## Mouse lung proteome 28 days after bleomycin injury compared with healthy lung [1-211 of 633]

Bleomycin, a DNA-damaging chemotherapy drug, injures the lung epithelium when given to mice. The injury is followed by inflammation and fibroblast-driven scarring, which makes it a standard model of idiopathic pulmonary fibrosis. Whole lungs taken 28 days after bleomycin were compared with lungs from healthy mice at day 0.

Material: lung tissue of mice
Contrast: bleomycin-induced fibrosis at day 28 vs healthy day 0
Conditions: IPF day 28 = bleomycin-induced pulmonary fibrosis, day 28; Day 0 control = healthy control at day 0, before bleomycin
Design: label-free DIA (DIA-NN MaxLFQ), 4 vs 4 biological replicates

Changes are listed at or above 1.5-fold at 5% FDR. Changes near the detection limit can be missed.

Of 9587 proteins tested, 335 were higher and 298 lower in “IPF day 28” than in “Day 0 control”.

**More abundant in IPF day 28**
Tnc [Q80YX1]; 19-fold, 4/4 agree
Gpnmb [Q99P91]; 10-fold, 4/4 agree
Igkv17-121 [A0A075B5J9]; 9.4-fold, 3/3 agree
Spp1 [P10923]; 8.4-fold, 4/4 agree
Igkv12-44 [A0A140T8M2]; 6.4-fold, 4/4 agree
Fmod [P50608]; 6.2-fold, 4/4 agree
Ctss [O70370]; 5.1-fold, 4/4 agree
Chil4 [Q91Z98]; 4.6-fold, 3/3 agree
Ctsk [P55097]; 4.6-fold, 4/4 agree
Fn1 [P11276]; 4.6-fold, 4/4 agree
Ltbp2 [O08999]; 4.5-fold, 4/4 agree
Col7a1 [Q63870]; 4.5-fold, 4/4 agree
Igkv14-111 [A0A140T8P9]; 4.3-fold, 4/4 agree
Mzb1 [Q9D8I1]; 4.1-fold, 4/4 agree
Fcgr1 [P26151]; 4.1-fold, 4/4 agree
Cthrc1 [Q9D1D6]; 4-fold, 4/4 agree
Cd68 [P31996]; 3.9-fold, 4/4 agree
Slc37a2 [Q9WU81]; 3.8-fold, 4/4 agree
Lgmn [O89017]; 3.7-fold, 4/4 agree
Thbs4 [Q9Z1T2]; 3.7-fold, 4/4 agree
Ighv1-18 [A0A0A6YXN4]; 3.6-fold, 4/4 agree
Hkdc1 [Q91W97]; 3.6-fold, 4/4 agree
Crlf1 [Q9JM58]; 3.5-fold, 4/4 agree
Mmp2 [P33434]; 3.4-fold, 4/4 agree
Arg1 [Q61176]; 3.3-fold, 4/4 agree
Atp6v0d2 [Q80SY3]; 3.3-fold, 4/4 agree
Ntrk2 [P15209]; 3.3-fold, 4/4 agree
Cd180 [Q62192]; 3.2-fold, 4/4 agree
Ctsd [P18242]; 3.2-fold, 4/4 agree
Siglec1 [Q62230]; 3.2-fold, 4/4 agree
Kdelr3 [Q8R1L4]; 3.2-fold, 4/4 agree
Crabp1 [P62965]; 3.2-fold, 4/4 agree
C1qtnf5 [Q8K479]; 3.1-fold, 4/4 agree
Fbln2 [P37889]; 3.1-fold, 4/4 agree
Chn2 [Q80XD1]; 3-fold, 2/2 agree
Csf2ra [Q00941]; 3-fold, 4/4 agree
Aif1 [O70200]; 3-fold, 4/4 agree
Fcgr2b [A0A0B4J1E6]; 3-fold, 4/4 agree
Ighv10-1 [A0A0B4J1J6]; 3-fold, 4/4 agree
Lama1 [P19137]; 2.9-fold, 4/4 agree
C1qb [P14106]; 2.9-fold, 4/4 agree
Fcrl2 [Q91YK7]; 2.8-fold, 4/4 agree
Igha [A0A075B6A3]; 2.8-fold, 4/4 agree
C3ar1 [O09047]; 2.8-fold, 4/4 agree
Fst [P47931]; 2.8-fold, 4/4 agree
Loxl2 [P58022]; 2.8-fold, 4/4 agree
S100a4 [P07091]; 2.8-fold, 4/4 agree
Mmp19 [Q9JHI0]; 2.7-fold, 4/4 agree
Pla1a [Q8VI78]; 2.7-fold, 4/4 agree
Lpcat2 [Q8BYI6]; 2.7-fold, 4/4 agree
Ckmt1 [P30275]; 2.7-fold, 4/4 agree
Matn4 [O89029]; 2.7-fold, 4/4 agree
S100a14 [Q9D2Q8]; 2.7-fold, 4/4 agree
Apcs [P12246]; 2.7-fold, 4/4 agree
Col12a1 [Q60847]; 2.7-fold, 4/4 agree
Ighv10-3 [A0A075B5T6]; 2.7-fold, 4/4 agree
C1qc [Q02105]; 2.7-fold, 4/4 agree
Gpr39 [Q5U431]; 2.7-fold, 4/4 agree
Sfn [O70456]; 2.6-fold, 4/4 agree
Itgax [Q9QXH4]; 2.6-fold, 4/4 agree
Igkv6-15 [A0A140T8M5]; 2.6-fold, 4/4 agree
Myo7a [P97479]; 2.6-fold, 4/4 agree
Lrp12 [Q8BUJ9]; 2.6-fold, 3/3 agree
Pirb [P97484]; 2.5-fold, 4/4 agree
Adamtsl2 [Q7TSK7]; 2.5-fold, 4/4 agree
Laptm4b [Q91XQ6]; 2.5-fold, 4/4 agree
Sorcs2 [Q9EPR5]; 2.5-fold, 4/4 agree
Ifi205a [Q8CGE8]; 2.5-fold, 4/4 agree
Igkv8-19 [A0A140T8M4]; 2.5-fold, 4/4 agree
Lacc1 [Q8BZT9]; 2.5-fold, 4/4 agree
Ctsh [P49935]; 2.4-fold, 4/4 agree
Aebp1 [Q640N1]; 2.4-fold, 4/4 agree
B4galt1 [P15535]; 2.4-fold, 4/4 agree
Fkbp10 [Q61576]; 2.4-fold, 4/4 agree
Cyp7b1 [Q60991]; 2.4-fold, 4/4 agree
Frem1 [Q684R7]; 2.4-fold, 4/4 agree
Arg2 [O08691]; 2.4-fold, 4/4 agree
Sirpb1b [A0A0A6YXN8]; 2.4-fold, 4/4 agree
Col4a1 [P02463]; 2.4-fold, 4/4 agree
Ifi204 [P0DOV2]; 2.4-fold, 4/4 agree
IgG1 [Q5F2I0]; 2.4-fold, 4/4 agree
Serpina3n [Q91WP6]; 2.3-fold, 4/4 agree
Eln [P54320]; 2.3-fold, 4/4 agree
Mmp11 [Q02853]; 2.3-fold, 4/4 agree
Malt1 [Q2TBA3]; 2.3-fold, 4/4 agree
Q8K1F2 Anti-VIPase light chain variable region; 2.3-fold, 4/4 agree
Mmp14 [P53690]; 2.3-fold, 4/4 agree
Tgfbi [P82198]; 2.3-fold, 4/4 agree
Ighv5-16 [A0A075B5R0]; 2.3-fold, 4/4 agree
Albfm1 [F8VQ07]; 2.3-fold, 4/4 agree
Hrg [Q9ESB3]; 2.3-fold, 4/4 agree
Fcgr4 [A0A0B4J1G0]; 2.3-fold, 4/4 agree
Bmper [Q8CJ69]; 2.3-fold, 4/4 agree
Cd14 [P10810]; 2.3-fold, 4/4 agree
Basp1 [Q91XV3]; 2.3-fold, 4/4 agree
Pld3 [O35405]; 2.3-fold, 4/4 agree
Naip2 [Q9QUK4]; 2.2-fold, 4/4 agree
Jchain [P01592]; 2.2-fold, 4/4 agree
Kng2 [Q6S9I0]; 2.2-fold, 4/4 agree
Cd74 [P04441]; 2.2-fold, 4/4 agree
Tlr9 [Q9EQU3]; 2.2-fold, 4/4 agree
Mpeg1 [A1L314]; 2.2-fold, 4/4 agree
Clec4a3 [Q8JZX6]; 2.2-fold, 4/4 agree
Serpina7 [P61939]; 2.2-fold, 4/4 agree
Sftpd [P50404]; 2.2-fold, 4/4 agree
Cd300ld3 [Q6SJQ5]; 2.2-fold, 4/4 agree

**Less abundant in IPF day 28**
Fgd3 [O88842]; 7.6-fold, 4/4 agree
Adra1a [P97718]; 4.8-fold, 3/3 agree
Ndufb6 [Q3UIU2]; 3.7-fold, 3/3 agree
Cx3cl1 [O35188]; 3.6-fold, 3/3 agree
Cd300lg [Q1ERP8]; 3.2-fold, 4/4 agree
Cbr2 [P08074]; 2.9-fold, 4/4 agree
Fabp1 [P12710]; 2.9-fold, 4/4 agree
Inmt [P40936]; 2.8-fold, 4/4 agree
Ppp1r1b [Q60829]; 2.8-fold, 3/3 agree
Cyp4b1 [Q64462]; 2.7-fold, 4/4 agree
Gzma [P11032]; 2.7-fold, 4/4 agree
Prkg2 [Q61410]; 2.7-fold, 4/4 agree
9330159F19Rik [D3Z623]; 2.6-fold, 4/4 agree
Tril [Q9DBY4]; 2.6-fold, 3/3 agree
Gsta3 [P30115]; 2.6-fold, 4/4 agree
Sh3rf2 [Q8BZT2]; 2.6-fold, 4/4 agree
Ppbp [Q9EQI5]; 2.6-fold, 4/4 agree
Lrat [Q9JI60]; 2.5-fold, 2/2 agree
Hpgd [Q8VCC1]; 2.5-fold, 4/4 agree
Xpnpep2 [B1AVD1]; 2.4-fold, 4/4 agree
Esyt3 [Q5DTI8]; 2.4-fold, 3/3 agree
Dpysl5 [Q9EQF6]; 2.4-fold, 4/4 agree
Prss34 [Q80UR4]; 2.4-fold, 4/4 agree
Ednrb [P48302]; 2.3-fold, 3/3 agree
Misp3 [A0A087WQ89]; 2.3-fold, 4/4 agree
Tubb1 [A2AQ07]; 2.3-fold, 4/4 agree
Snca [O55042]; 2.3-fold, 4/4 agree
Treml1 [Q8K558]; 2.3-fold, 4/4 agree
Epha1 [Q60750]; 2.3-fold, 4/4 agree
Scgb1a1 [Q06318]; 2.3-fold, 4/4 agree
Tspan7 [Q62283]; 2.3-fold, 4/4 agree
Stxbp6 [Q8R3T5]; 2.3-fold, 4/4 agree
Dmtn [Q9WV69]; 2.3-fold, 4/4 agree
Zyx [Q62523]; 2.2-fold, 4/4 agree
Abca5 [Q8K448]; 2.2-fold, 4/4 agree
Cdkl5 [Q3UTQ8]; 2.2-fold, 4/4 agree
Plvap [Q91VC4]; 2.2-fold, 4/4 agree
Ggt1 [Q60928]; 2.2-fold, 4/4 agree
Gnao1 [P18872]; 2.2-fold, 4/4 agree
Mme [Q61391]; 2.2-fold, 4/4 agree
Mlxip [Q2VPU4]; 2.2-fold, 4/4 agree
Cyp2b10 [P12791]; 2.2-fold, 4/4 agree
Aqp5 [Q9WTY4]; 2.2-fold, 4/4 agree
Hbb-y [P02104]; 2.2-fold, 4/4 agree
Orai3 [Q6P8G8]; 2.2-fold, 4/4 agree
Epb41l4b [Q9JMC8]; 2.1-fold, 4/4 agree
Ca4 [Q64444]; 2.1-fold, 4/4 agree
Fgfr4 [Q03142]; 2.1-fold, 3/3 agree
Gstm1 [P10649]; 2.1-fold, 4/4 agree
Igfbp6 [P47880]; 2.1-fold, 4/4 agree
Pllp [Q9DCU2]; 2.1-fold, 4/4 agree
Prx [O55103]; 2.1-fold, 4/4 agree
Grtp1 [Q9D3N8]; 2.1-fold, 4/4 agree
Ms4a4d [Q99N05]; 2.1-fold, 4/4 agree
Tmcc2 [Q80W04]; 2.1-fold, 4/4 agree
Itga8 [A2ARA8]; 2.1-fold, 4/4 agree
Lims2 [Q91XD2]; 2.1-fold, 4/4 agree
Abcb4 [P21440]; 2.1-fold, 4/4 agree
Lyve1 [Q8BHC0]; 2-fold, 4/4 agree
Fmo3 [P97501]; 2-fold, 4/4 agree
Ak4 [Q9WUR9]; 2-fold, 4/4 agree
Fmo1 [P50285]; 2-fold, 4/4 agree
Scel [Q9EQG3]; 2-fold, 4/4 agree
Clec1b [Q9JL99]; 2-fold, 4/4 agree
Frmpd1 [A2AKB4]; 2-fold, 4/4 agree
Tns1 [E9Q0S6]; 2-fold, 4/4 agree
Acsm1 [Q91VA0]; 2-fold, 4/4 agree
Prkce [P16054]; 2-fold, 4/4 agree
S1pr4 [Q9Z0L1]; 2-fold, 4/4 agree
Bpgm [P15327]; 2-fold, 4/4 agree
Mapk8ip3 [Q9ESN9]; 2-fold, 4/4 agree
Prickle2 [Q80Y24]; 2-fold, 4/4 agree
Hsf1 [P38532]; 2-fold, 4/4 agree
Alox12 [P39655]; 2-fold, 4/4 agree
Ces1f [Q91WU0]; 2-fold, 4/4 agree
Angpt2 [O35608]; 2-fold, 4/4 agree
Spta1 [P08032]; 2-fold, 4/4 agree
Calcrl [Q9R1W5]; 2-fold, 4/4 agree
Tacc2 [E9Q8T1]; 2-fold, 4/4 agree
Plce1 [Q8K4S1]; 2-fold, 4/4 agree
Chrm2 [Q9ERZ4]; 1.9-fold, 4/4 agree
Slc4a1 [P04919]; 1.9-fold, 4/4 agree
F5 [O88783]; 1.9-fold, 4/4 agree
Itga2b [Q9QUM0]; 1.9-fold, 4/4 agree
Lipg [Q9WVG5]; 1.9-fold, 4/4 agree
Rtn1 [Q8K0T0]; 1.9-fold, 4/4 agree
Dnm3 [Q8BZ98]; 1.9-fold, 4/4 agree
Sptb [P15508]; 1.9-fold, 4/4 agree
Epb41l3 [Q9WV92]; 1.9-fold, 4/4 agree
Ca2 [P00920]; 1.9-fold, 4/4 agree
Marchf6 [Q6ZQ89]; 1.9-fold, 4/4 agree
Lrrc17 [Q9CXD9]; 1.9-fold, 3/3 agree
Hsd11b1 [P50172]; 1.9-fold, 4/4 agree
Gp5 [O08742]; 1.9-fold, 4/4 agree
Map4k2 [Q61161]; 1.9-fold, 4/4 agree
Ctdspl [P58465]; 1.9-fold, 4/4 agree
Pakap [A2API8]; 1.9-fold, 4/4 agree
Aspa [Q8R3P0]; 1.9-fold, 4/4 agree
Ank1 [Q02357]; 1.9-fold, 4/4 agree
Epb41 [P48193]; 1.9-fold, 4/4 agree
Add2 [Q9QYB8]; 1.9-fold, 4/4 agree
Epb42 [P49222]; 1.9-fold, 4/4 agree
Stard8 [Q8K031]; 1.9-fold, 4/4 agree
Ecscr [Q3TZW0]; 1.8-fold, 4/4 agree
Pklr [P53657]; 1.8-fold, 4/4 agree

Among the proteins that rise are extracellular matrix and wound-response proteins typical of fibrotic lung, including tenascin C, fibronectin, Cthrc1, fibromodulin, Ltbp2 and Mmp2. Markers of lysosome-rich and profibrotic macrophages also rise (Gpnmb, osteopontin, cathepsins K and S, Cd68, Arg1), together with immunoglobulins and the plasma cell protein Mzb1. Lung-specific enzymes and endothelial proteins such as Inmt, Cbr2, Cyp4b1, Hpgd, Ednrb and Cd300lg fall, which fits the loss of normal alveolar tissue. The fall in platelet proteins (Ppbp, Tubb1, Treml1) may partly reflect differences in how much blood the lungs retained.